== CELE_Y92H12BR.2 (Chromatin target of PRMT1 protein C-terminal domain-containing protein), Caenorhabditis elegans [Q9BPN9] ==

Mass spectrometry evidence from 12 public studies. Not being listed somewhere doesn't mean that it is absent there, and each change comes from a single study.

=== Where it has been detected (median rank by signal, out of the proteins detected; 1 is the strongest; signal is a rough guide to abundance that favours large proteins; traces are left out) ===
  young adult  no. 1300 of 5400 (1 study)
  gonad  no. 1400 of 2500 (1 study)
  whole organism  no. 1900 of 4200 (2 studies, 1500 to 2400)
  whole animal  no. 2300 of 5000 (3 studies, 2200 to 2600)
  whole body  no. 2500 of 5100 (3 studies, 2300 to 3000)

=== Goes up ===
  insoluble protein aggregates from Caenorhabditis elegans; day 6 vs day 0, wild type: 2.1x (n=3)

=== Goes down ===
  whole adult C. elegans worms; day 5 vs day 1 of adulthood, wild type: 3.4x (n=4)
  whole adult C. elegans worms; day 15 vs day 1 of adulthood, wild type: 1.8x (n=4)

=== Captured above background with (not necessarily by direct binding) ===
  oligo(dT) pull-downs from young adult vhl-1(ok161) mutant Caenorhabditis elegans worms; UV-crosslinked vs non-crosslinked oligo(dT) capture, vhl-1(ok161) mutant: 29x (n=2)

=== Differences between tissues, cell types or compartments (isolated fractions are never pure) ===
  Caenorhabditis elegans; gonad vs intestine, tissue pooled from five worms: 3.7x higher (n=4)